# Usp25 – Ubiquitin carboxyl-terminal hydrolase 25, Rattus norvegicus

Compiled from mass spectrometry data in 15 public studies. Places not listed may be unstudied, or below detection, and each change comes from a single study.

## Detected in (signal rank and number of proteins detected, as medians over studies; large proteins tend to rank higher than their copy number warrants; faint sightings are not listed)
spermatocytes; no. 2500 of 4300 (1 study)
spermatids; no. 2500 of 4200 (1 study)
spinal cord; no. 3200 of 6700 (2 studies, 2200 to 4200)
NR8383 cells; no. 3200 of 6000 (1 study)
Sertoli cells; no. 2900 of 4400 (1 study)
lung; no. 3900 of 7600 (2 studies, 3400 to 4400)
right atrium; no. 3500 of 5700 (1 study)
left atrium; no. 3500 of 5600 (1 study)
heart; no. 3700 of 6500 (2 studies, 3100 to 4400)
frontal cortex; no. 3800 of 6700 (1 study)
right ventricle; no. 3400 of 5300 (1 study)
left ventricle; no. 3500 of 5400 (1 study)
hippocampus; no. 4800 of 8500 (2 studies, 4600 to 5100)
primitive heart tube; no. 4700 of 7100 (1 study)
kidney; no. 4900 of 7600 (2 studies, 4800 to 5000)
INS-1E cells; no. 6400 of 10000 (1 study)

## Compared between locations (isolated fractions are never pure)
Rattus norvegicus INS-1E cells; cytoplasm vs total lysate: 2x higher (n=3)